Title: SCO6433 (S)-ureidoglycine aminohydrolase cupin domain-containing protein, Streptomyces coelicolor

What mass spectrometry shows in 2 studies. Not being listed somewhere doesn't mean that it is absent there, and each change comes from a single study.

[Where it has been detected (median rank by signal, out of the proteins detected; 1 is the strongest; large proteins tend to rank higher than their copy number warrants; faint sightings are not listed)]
  cultured cells  rank 1300 of 1900 (1 study)

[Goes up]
  strain 2H1A vs wild type [Streptomyces coelicolor colonies grown on SFM agar]: 1.6-fold (n=3)
  strain 2H1I vs wild type [Streptomyces coelicolor colonies grown on SFM agar]: 2.8-fold (n=3)
  strain 8H1B vs wild type [Streptomyces coelicolor colonies grown on SFM agar]: 5.1-fold (n=3)
  strain 9H1A vs wild type [Streptomyces coelicolor colonies grown on SFM agar]: 4-fold (n=3)
  strain 9H1B vs wild type [Streptomyces coelicolor colonies grown on SFM agar]: 5.6-fold (n=3)